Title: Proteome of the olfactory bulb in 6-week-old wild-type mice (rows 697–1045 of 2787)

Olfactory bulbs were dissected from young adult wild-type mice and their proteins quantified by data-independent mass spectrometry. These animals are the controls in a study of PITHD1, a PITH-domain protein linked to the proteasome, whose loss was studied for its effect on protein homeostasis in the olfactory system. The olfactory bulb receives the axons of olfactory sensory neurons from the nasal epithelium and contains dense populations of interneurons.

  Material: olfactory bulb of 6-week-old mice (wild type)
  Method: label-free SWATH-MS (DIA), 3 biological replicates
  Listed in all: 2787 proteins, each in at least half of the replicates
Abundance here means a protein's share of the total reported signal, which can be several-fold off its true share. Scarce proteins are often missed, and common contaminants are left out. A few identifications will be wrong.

rank,gene,description,abundance (%)
697,Hdgfl3,Hepatoma-derived growth factor-related protein 3,0.024
698,Oscp1,Protein OSCP1,0.024
699,Cmpk2,"UMP-CMP kinase 2, mitochondrial",0.024
700,Ncald,Neurocalcin-delta,0.024
701,Cadm2,Cell adhesion molecule 2,0.024
702,Cdc37,Hsp90 co-chaperone Cdc37,0.024
703,Uba2,SUMO-activating enzyme subunit 2,0.024
704,Hnrnpll,Heterogeneous nuclear ribonucleoprotein L-like,0.024
705,Eif4a2,Eukaryotic initiation factor 4A-II,0.024
706,Serpina1e,Alpha-1-antitrypsin 1-5,0.024
707,Mcu,"Calcium uniporter protein, mitochondrial",0.024
708,Hmgcs2,"Hydroxymethylglutaryl-CoA synthase, mitochondrial",0.024
709,Mtx2,Metaxin-2,0.024
710,Ctnnb1,Catenin beta-1,0.024
711,Nnt,"NAD(P) transhydrogenase, mitochondrial",0.024
712,Hnrnpf,Heterogeneous nuclear ribonucleoprotein F,0.024
713,Akap12,A-kinase anchor protein 12,0.024
714,Puf60,Poly(U)-binding-splicing factor PUF60,0.024
715,Naxd,ATP-dependent (S)-NAD(P)H-hydrate dehydratase (EC 4.2.1.93) (ATP-dependent NAD(P)HX dehydratase) (Carbohydrate kinase domain-containing protein),0.024
716,Camkv,CaM kinase-like vesicle-associated protein,0.024
717,Plec,Plectin,0.024
718,Sri,Sorcin,0.024
719,Gmfb,Glia maturation factor beta,0.024
720,Blvra,Biliverdin reductase A,0.024
721,Sec22b,Vesicle-trafficking protein SEC22b,0.024
722,Samm50,Sorting and assembly machinery component 50 homolog,0.024
723,Erlin2,Erlin-2,0.024
724,Pcbp2,Poly(rC)-binding protein 2,0.024
725,Csk,Tyrosine-protein kinase CSK,0.023
726,Pgp,Glycerol-3-phosphate phosphatase,0.023
727,Srm,Spermidine synthase,0.023
728,Erp29,Endoplasmic reticulum resident protein 29,0.023
729,Tpp2,Tripeptidyl-peptidase 2,0.023
730,Ttr,Transthyretin,0.023
731,Serpine2,Glia-derived nexin,0.023
732,Eif3f,Eukaryotic translation initiation factor 3 subunit F,0.023
733,Mpi,Mannose-6-phosphate isomerase,0.023
734,Eci1,"Enoyl-CoA delta isomerase 1, mitochondrial",0.023
735,Iars2,"Isoleucine--tRNA ligase, mitochondrial",0.023
736,Acad9,"Complex I assembly factor ACAD9, mitochondrial",0.023
737,Capn2,Calpain-2 catalytic subunit,0.023
738,Ddt,D-dopachrome decarboxylase,0.023
739,Gmps,GMP synthase [glutamine-hydrolyzing],0.023
740,Son,Protein SON,0.023
741,Scamp1,Secretory carrier-associated membrane protein 1,0.023
742,Dnm3,Dynamin-3,0.023
743,Decr1,"2,4-dienoyl-CoA reductase [(3E)-enoyl-CoA-producing], mitochondrial",0.023
744,Me3,"NADP-dependent malic enzyme, mitochondrial",0.023
745,Sptb,Spectrin beta chain,0.023
746,Apoo,MICOS complex subunit Mic26,0.022
747,Tpd52,Tumor protein D52,0.022
748,Ruvbl1,RuvB-like 1,0.022
749,Me1,NADP-dependent malic enzyme,0.022
750,Wdr7,WD repeat-containing protein 7,0.022
751,Ces1c,Carboxylesterase 1C,0.022
752,Capza1,F-actin-capping protein subunit alpha,0.022
753,Srcin1,SRC kinase-signaling inhibitor 1,0.022
754,Psmb7,Proteasome subunit beta type-7,0.022
755,Gps1,COP9 signalosome complex subunit 1 (G protein pathway suppressor 1),0.022
756,Ube2h,Ubiquitin-conjugating enzyme E2 H,0.022
757,Dnaja2,DnaJ homolog subfamily A member 2,0.022
758,Prkcg,Protein kinase C gamma type,0.022
759,Upf1,Regulator of nonsense transcripts 1,0.022
760,Gpm6a,Neuronal membrane glycoprotein M6-a,0.022
761,Bag6,BCL2-associated athanogene 6 (HLA-B-associated transcript 3) (Large proline-rich protein BAG6),0.022
762,L1cam,L1 cell adhesion molecule (Neural cell adhesion molecule L1),0.022
763,Ppp1cb,Serine/threonine-protein phosphatase PP1-beta catalytic subunit,0.022
764,Wasf1,Actin-binding protein WASF1,0.022
765,Nefh,Neurofilament heavy polypeptide,0.022
766,Ptbp2,Polypyrimidine tract-binding protein 2,0.022
767,Mthfd1,"C-1-tetrahydrofolate synthase, cytoplasmic",0.022
768,Cpe,Carboxypeptidase E,0.022
769,Dnpep,Aspartyl aminopeptidase (EC 3.4.11.21),0.022
770,Cadps,Calcium-dependent secretion activator 1,0.022
771,Ndufs4,"NADH dehydrogenase [ubiquinone] iron-sulfur protein 4, mitochondrial (Complex I-18 kDa) (NADH-ubiquinone oxidoreductase 18 kDa subunit)",0.022
772,Homer1,Homer protein homolog 1,0.021
773,Mapk3,Mitogen-activated protein kinase 3,0.021
774,Mgst3,"Glutathione S-transferase 3, mitochondrial",0.021
775,Pafah1b3,Platelet-activating factor acetylhydrolase IB subunit gamma,0.021
776,Mecr,"Enoyl-[acyl-carrier-protein] reductase, mitochondrial",0.021
777,Xpnpep1,Xaa-Pro aminopeptidase 1,0.021
778,Ubqln2,Ubiquilin-2,0.021
779,Adsl,Adenylosuccinate lyase,0.021
780,Hnrnpa0,Heterogeneous nuclear ribonucleoprotein A0,0.021
781,Uqcr10,Cytochrome b-c1 complex subunit 9,0.021
782,Ptges2,Prostaglandin E synthase 2,0.021
783,Gripap1,GRIP1-associated protein 1,0.021
784,Sfxn1,Sideroflexin-1,0.021
785,Inpp1,Inositol polyphosphate 1-phosphatase,0.021
786,Acaa1a,"3-ketoacyl-CoA thiolase A, peroxisomal",0.021
787,Ndufb4,NADH dehydrogenase [ubiquinone] 1 beta subcomplex subunit 4,0.021
788,Ogt,UDP-N-acetylglucosamine--peptide N-acetylglucosaminyltransferase 110 kDa subunit,0.021
789,Pspc1,Paraspeckle component 1,0.021
790,Cyb5r3,NADH-cytochrome b5 reductase 3,0.021
791,Cdc42,Cell division control protein 42 homolog,0.021
792,Cacna2d1,Voltage-dependent calcium channel subunit alpha-2/delta-1,0.021
793,Nudt21,Cleavage and polyadenylation specificity factor subunit 5,0.021
794,Cops8,COP9 signalosome complex subunit 8,0.021
795,Epm2aip1,EPM2A-interacting protein 1,0.021
796,Txnl1,Thioredoxin-like protein 1,0.021
797,Stam,Signal transducing adapter molecule 1,0.021
798,Akr7a2,Aflatoxin B1 aldehyde reductase member 2,0.021
799,Slc12a2,Solute carrier family 12 member 2,0.021
800,Hmgcl,"Hydroxymethylglutaryl-CoA lyase, mitochondrial",0.021
801,Pccb,"Propionyl-CoA carboxylase beta chain, mitochondrial",0.021
802,Rps16,Small ribosomal subunit protein uS9,0.02
803,Ndufa12,NADH dehydrogenase [ubiquinone] 1 alpha subcomplex subunit 12,0.02
804,Plpbp,Pyridoxal phosphate homeostasis protein,0.02
805,Psmc4,26S proteasome regulatory subunit 6B,0.02
806,Pi4ka,Phosphatidylinositol 4-kinase alpha,0.02
807,Eftud2,"116 kDa U5 small nuclear ribonucleoprotein component (U5 snRNP-specific protein, 116 kDa)",0.02
808,Eprs1,Bifunctional glutamate/proline--tRNA ligase,0.02
809,Xpo7,Exportin-7,0.02
810,Skp1,S-phase kinase-associated protein 1,0.02
811,Ctnna2,Catenin alpha-2,0.02
812,Lin7a,Protein lin-7 homolog A,0.02
813,Rps18-ps5,40S ribosomal protein S18,0.02
814,Psmd12,26S proteasome non-ATPase regulatory subunit 12,0.02
815,Acads,"Short-chain specific acyl-CoA dehydrogenase, mitochondrial",0.02
816,Tfg,TFG protein (Trk-fused gene) (Trk-fused protein),0.02
817,Igsf8,Immunoglobulin superfamily member 8,0.02
818,Pdcd6,Programmed cell death protein 6,0.02
819,Vat1l,Synaptic vesicle membrane protein VAT-1 homolog-like,0.02
820,Snrpd3,Small nuclear ribonucleoprotein Sm D3,0.02
821,Fbxo2,F-box only protein 2,0.02
822,Sec31a,Protein transport protein Sec31A,0.02
823,Rab2a,Ras-related protein Rab-2A,0.02
824,Cyfip2,Cytoplasmic FMR1-interacting protein 2,0.02
825,Madd,MAP kinase-activating death domain protein,0.02
826,Vbp1,Prefoldin subunit 3,0.02
827,Gpx4,Glutathione peroxidase,0.02
828,Atp6v1d,V-type proton ATPase subunit D,0.02
829,Mapre2,Microtubule-associated protein RP/EB family member 2,0.02
830,Ptpa,Serine/threonine-protein phosphatase 2A activator,0.02
831,Dlg4,Disks large homolog 4,0.02
832,Ctsb,Cathepsin B,0.02
833,Itpa,Inosine triphosphate pyrophosphatase,0.02
834,Cops2,COP9 signalosome complex subunit 2,0.02
835,Pde2a,Phosphodiesterase (EC 3.1.4.-),0.02
836,Pls3,Plastin-3,0.02
837,Psmd4,26S proteasome non-ATPase regulatory subunit 4,0.02
838,Fgg,Fibrinogen gamma chain,0.02
839,Ppp2r2a,Serine/threonine-protein phosphatase 2A 55 kDa regulatory subunit B alpha isoform,0.019
840,Pfas,Phosphoribosylformylglycinamidine synthase,0.019
841,Ube2m,NEDD8-conjugating enzyme Ubc12,0.019
842,Rab1b,Ras-related protein Rab-1B,0.019
843,Suclg2,"Succinate--CoA ligase [GDP-forming] subunit beta, mitochondrial",0.019
844,Ppp3r1,Calcineurin subunit B type 1,0.019
845,Smap1,Stromal membrane-associated protein 1,0.019
846,Set,Protein SET,0.019
847,Psip1,PC4 and SFRS1-interacting protein,0.019
848,Ube2l3,Ubiquitin-conjugating enzyme E2 L3,0.019
849,Rabggta,Geranylgeranyl transferase type-2 subunit alpha,0.019
850,Csnk2a1,Casein kinase II subunit alpha,0.019
851,Cask,Peripheral plasma membrane protein CASK,0.019
852,Coro7,Coronin-7,0.019
853,Copb2,Coatomer subunit beta',0.019
854,Iars1,"Isoleucine--tRNA ligase, cytoplasmic",0.019
855,Snx12,Sorting nexin-12,0.019
856,Fgb,Fibrinogen beta chain,0.019
857,Ap1g1,AP-1 complex subunit gamma,0.019
858,Eif3b,Eukaryotic translation initiation factor 3 subunit B,0.019
859,Iqsec3,IQ motif and SEC7 domain-containing protein 3,0.019
860,Acat2,"Acetyl-CoA acetyltransferase, cytosolic",0.019
861,Rpl30,Large ribosomal subunit protein eL30,0.019
862,Cyrib,CYFIP-related Rac1 interactor B,0.018
863,Uchl3,Ubiquitin carboxyl-terminal hydrolase isozyme L3,0.018
864,Casp3,Caspase-3,0.018
865,Sub1,Activated RNA polymerase II transcriptional coactivator p15,0.018
866,Top2b,DNA topoisomerase 2-beta,0.018
867,Dmtn,Dematin,0.018
868,Sf3a1,Splicing factor 3A subunit 1,0.018
869,Cdk5,Cyclin-dependent kinase 5,0.018
870,Syp,Synaptophysin,0.018
871,Clic1,Chloride intracellular channel protein 1,0.018
872,Acot9,"Acyl-coenzyme A thioesterase 9, mitochondrial",0.018
873,Mapk8ip3,C-Jun-amino-terminal kinase-interacting protein 3,0.018
874,Prxl2b,Prostamide/prostaglandin F synthase,0.018
875,Glrx3,Glutaredoxin-3,0.018
876,Gsr,"Glutathione reductase, mitochondrial",0.018
877,Clpp,"ATP-dependent Clp protease proteolytic subunit, mitochondrial",0.018
878,Psmd7,26S proteasome non-ATPase regulatory subunit 7,0.018
879,Mccc1,"Methylcrotonoyl-CoA carboxylase subunit alpha, mitochondrial",0.018
880,Tomm22,Mitochondrial import receptor subunit TOM22 homolog,0.018
881,Stx12,Syntaxin-12,0.018
882,Ddx19a,ATP-dependent RNA helicase DDX19A,0.018
883,Marcksl1,MARCKS-related protein,0.018
884,Myo6,Unconventional myosin-6 (Unconventional myosin-VI),0.018
885,Prkar1a,cAMP-dependent protein kinase type I-alpha regulatory subunit,0.018
886,Myl12b,Myosin regulatory light chain 12B,0.018
887,Ube2k,Ubiquitin-conjugating enzyme E2 K,0.018
888,Enoph1,Enolase-phosphatase E1,0.018
889,Map1s,Microtubule-associated protein 1S,0.018
890,Snx3,Sorting nexin-3,0.018
891,Prpsap2,Phosphoribosyl pyrophosphate synthase-associated protein 2,0.018
892,Strn3,Striatin-3,0.018
893,Tsn,Translin,0.018
894,Ppib,Peptidyl-prolyl cis-trans isomerase B,0.018
895,Cyb5r1,NADH-cytochrome b5 reductase 1,0.018
896,Snap47,Synaptosomal-associated protein 47,0.018
897,Cul3,Cullin-3,0.018
898,Carns1,Carnosine synthase 1,0.018
899,Crkl,Crk-like protein,0.017
900,Ppp1ca,Serine/threonine-protein phosphatase PP1-alpha catalytic subunit,0.017
901,Sv2b,Synaptic vesicle glycoprotein 2B,0.017
902,Hnrnph1,Heterogeneous nuclear ribonucleoprotein H,0.017
903,Dhx15,ATP-dependent RNA helicase DHX15,0.017
904,Rps4x,Small ribosomal subunit protein eS4,0.017
905,Snx2,Sorting nexin-2,0.017
906,Ndufs7,"NADH dehydrogenase [ubiquinone] iron-sulfur protein 7, mitochondrial",0.017
907,Sec24c,"Sec24-related gene family, member C (S. cerevisiae)",0.017
908,Rps12,Small ribosomal subunit protein eS12,0.017
909,Cd47,Integrin-associated protein (Leukocyte surface antigen CD47),0.017
910,Psma1,Proteasome subunit alpha type-1,0.017
911,Rpl7,Large ribosomal subunit protein uL30,0.017
912,Stxbp6,Syntaxin-binding protein 6,0.017
913,Cyfip1,Cytoplasmic FMR1-interacting protein 1,0.017
914,Synpr,Synaptoporin,0.017
915,Oga,Protein O-GlcNAcase,0.017
916,Psmd8,26S proteasome non-ATPase regulatory subunit 8,0.017
917,Klc2,Kinesin light chain,0.017
918,Arfgap1,ADP-ribosylation factor GTPase-activating protein 1,0.017
919,Plcxd3,PI-PLC X domain-containing protein 3,0.017
920,Ahcyl2,Putative adenosylhomocysteinase 3,0.017
921,Lypla2,Acyl-protein thioesterase 2,0.017
922,Rps2,Small ribosomal subunit protein uS5,0.017
923,Stoml2,"Stomatin-like protein 2, mitochondrial",0.017
924,Hnrnph2,Heterogeneous nuclear ribonucleoprotein H2,0.017
925,Map4,Microtubule-associated protein,0.017
926,Gnl1,Guanine nucleotide-binding protein-like 1,0.017
927,Khdrbs1,"KH domain-containing, RNA-binding, signal transduction-associated protein 1",0.017
928,Pacs1,Phosphofurin acidic cluster sorting protein 1,0.017
929,Pfdn2,Prefoldin subunit 2,0.017
930,Chchd3,MICOS complex subunit Mic19,0.017
931,H2az2,Histone H2A.V,0.017
932,Dnaja1,DnaJ homolog subfamily A member 1,0.017
933,C3,Complement C3,0.017
934,Aldh1b1,"Aldehyde dehydrogenase X, mitochondrial",0.017
935,Srr,Serine racemase,0.017
936,Tpm1,Tropomyosin alpha-1 chain,0.017
937,Thnsl1,Threonine synthase-like 1,0.017
938,Ttll12,Tubulin--tyrosine ligase-like protein 12,0.017
939,Gsk3b,Glycogen synthase kinase-3 beta (EC 2.7.11.26),0.017
940,Git1,ARF GTPase-activating protein GIT1,0.017
941,Gucy1b1,Guanylate cyclase soluble subunit beta-1,0.017
942,Tpp1,Tripeptidyl-peptidase 1,0.017
943,Gart,Trifunctional purine biosynthetic protein adenosine-3,0.017
944,Cenpv,Centromere protein V,0.017
945,Gnas,Guanine nucleotide-binding protein G(s) subunit alpha isoforms XLas,0.017
946,Clip2,CAP-Gly domain-containing linker protein 2,0.017
947,Sec14l2,SEC14-like protein 2,0.016
948,Syt6,Synaptotagmin-6,0.016
949,Adss2,Adenylosuccinate synthetase isozyme 2,0.016
950,Fus,"Fusion, derived from t(1216) malignant liposarcoma (Human) (RNA-binding protein FUS)",0.016
951,Psmd3,26S proteasome non-ATPase regulatory subunit 3,0.016
952,Negr1,Neuronal growth regulator 1,0.016
953,Aldh9a1,4-trimethylaminobutyraldehyde dehydrogenase,0.016
954,U2af2,U2 snRNP auxiliary factor large subunit,0.016
955,Mgll,Monoglyceride lipase,0.016
956,Rab6b,Ras-related protein Rab-6B,0.016
957,Tmem65,Transmembrane protein 65,0.016
958,Kbtbd11,Kelch repeat and BTB domain-containing protein 11,0.016
959,Smarcc2,SWI/SNF complex subunit SMARCC2,0.016
960,Ppm1h,Protein phosphatase 1H,0.016
961,Trappc4,Trafficking protein particle complex subunit 4,0.016
962,Rars1,"Arginine--tRNA ligase, cytoplasmic",0.016
963,Ppa2,"Inorganic pyrophosphatase 2, mitochondrial",0.016
964,Cab39,Calcium-binding protein 39,0.016
965,Setd7,Histone-lysine N-methyltransferase SETD7,0.016
966,Ppp5c,Serine/threonine-protein phosphatase 5,0.016
967,Sirpa,Tyrosine-protein phosphatase non-receptor type substrate 1,0.016
968,Ptgr2,Prostaglandin reductase 2,0.016
969,Rida,2-iminobutanoate/2-iminopropanoate deaminase,0.016
970,Isoc2a,Isochorismatase domain-containing protein 2A,0.016
971,Usp14,Ubiquitin carboxyl-terminal hydrolase 14,0.016
972,Twf1,Twinfilin-1,0.016
973,Atp6ap1,V-type proton ATPase subunit S1,0.016
974,Tln1,Talin-1,0.016
975,Eif5,Eukaryotic translation initiation factor 5,0.016
976,Isyna1,Inositol-3-phosphate synthase 1,0.016
977,Fahd2a,"Oxaloacetate tautomerase Fahd2a, mitochondrial",0.016
978,Eif4b,Eukaryotic translation initiation factor 4B,0.016
979,Atp5mk,"ATP synthase F(0) complex subunit k, mitochondrial",0.016
980,Grhpr,Glyoxylate reductase/hydroxypyruvate reductase,0.016
981,Sec14l3,SEC14-like 3 (S. cerevisiae) (SEC14-like lipid-binding 3),0.016
982,Eif5a,Eukaryotic translation initiation factor 5A (eIF-5A),0.015
983,Gucy1a1,Guanylate cyclase soluble subunit alpha-1,0.015
984,Dctn3,Dynactin subunit 3,0.015
985,Tmod1,Tropomodulin-1,0.015
986,Rab5c,Ras-related protein Rab-5C,0.015
987,Epdr1,Mammalian ependymin-related protein 1,0.015
988,Mtnd1,NADH-ubiquinone oxidoreductase chain 1,0.015
989,Crmp1,Crmp1 protein (Dihydropyrimidinase-related protein 1),0.015
990,Hars1,"Histidine--tRNA ligase, cytoplasmic",0.015
991,Uqcrh,"Cytochrome b-c1 complex subunit 6, mitochondrial",0.015
992,Sugt1,Protein SGT1 homolog,0.015
993,Sorbs1,Sorbin and SH3 domain-containing protein 1,0.015
994,Camk1,Calcium/calmodulin-dependent protein kinase type 1,0.015
995,Eif3e,Eukaryotic translation initiation factor 3 subunit E,0.015
996,Arcn1,Coatomer subunit delta,0.015
997,Gdap1l1,Ganglioside-induced differentiation-associated protein 1-like 1,0.015
998,Eif3h,Eukaryotic translation initiation factor 3 subunit H,0.015
999,Rogdi,Protein rogdi homolog,0.015
1000,Snd1,Staphylococcal nuclease domain-containing protein 1,0.015
1001,Icam5,Intercellular adhesion molecule 5,0.015
1002,Apmap,Adipocyte plasma membrane-associated protein,0.015
1003,Smap2,Stromal membrane-associated protein 2,0.015
1004,Spr,Sepiapterin reductase (EC 1.1.1.153),0.015
1005,Rabl3,Rab-like protein 3,0.015
1006,Meis2,Homeobox protein Meis2,0.015
1007,Pgm2l1,"Glucose 1,6-bisphosphate synthase",0.015
1008,Agk,"Acylglycerol kinase, mitochondrial",0.015
1009,Cyb5b,Cytochrome b5 type B,0.015
1010,Them4,Acyl-coenzyme A thioesterase THEM4,0.015
1011,Cstb,Cystatin-B,0.015
1012,Cops7a,COP9 signalosome complex subunit 7a,0.015
1013,Arf5,ADP-ribosylation factor 5,0.015
1014,Scrn3,Secernin-3,0.015
1015,Wdr13,WD repeat-containing protein 13,0.015
1016,Atad3a,ATPase family AAA domain-containing protein 3A,0.015
1017,Arpc5,Actin-related protein 2/3 complex subunit 5,0.015
1018,Lxn,Latexin,0.015
1019,Pclo,Protein piccolo,0.015
1020,Ube2d2,Ubiquitin-conjugating enzyme E2 D2,0.015
1021,Mat2b,Methionine adenosyltransferase 2 subunit beta,0.014
1022,Prkcsh,Glucosidase 2 subunit beta,0.014
1023,Col14a1,Collagen alpha-1(XIV) chain,0.014
1024,Kcnab2,Voltage-gated potassium channel subunit beta-2,0.014
1025,Cops6,COP9 signalosome complex subunit 6,0.014
1026,Prmt1,Protein arginine N-methyltransferase 1,0.014
1027,Gdap1,Ganglioside-induced differentiation-associated protein 1,0.014
1028,Srrm2,Serine/arginine repetitive matrix protein 2,0.014
1029,Cirbp,Cold-inducible RNA-binding protein,0.014
1030,Cttnbp2,Cortactin-binding protein 2,0.014
1031,Ssb,Lupus La protein homolog,0.014
1032,Tars1,"Threonine--tRNA ligase 1, cytoplasmic",0.014
1033,Apex1,DNA repair nuclease/redox regulator APEX1,0.014
1034,Dazap1,DAZ-associated protein 1,0.014
1035,Cst3,Cystatin-C,0.014
1036,Rbm14,RNA-binding protein 14,0.014
1037,Selenbp1,Methanethiol oxidase,0.014
1038,Kif1a,Kinesin-like protein KIF1A,0.014
1039,Rala,Ras-related protein Ral-A,0.014
1040,Hibch,"3-hydroxyisobutyryl-CoA hydrolase, mitochondrial",0.014
1041,Ndufa6,NADH dehydrogenase [ubiquinone] 1 alpha subcomplex subunit 6,0.014
1042,Ndufb11,"NADH dehydrogenase [ubiquinone] 1 beta subcomplex subunit 11, mitochondrial",0.014
1043,Gtf2i,General transcription factor II-I,0.014
1044,Wdfy1,WD repeat and FYVE domain-containing protein 1,0.014
1045,Gabarapl2,Gamma-aminobutyric acid receptor-associated protein-like 2,0.014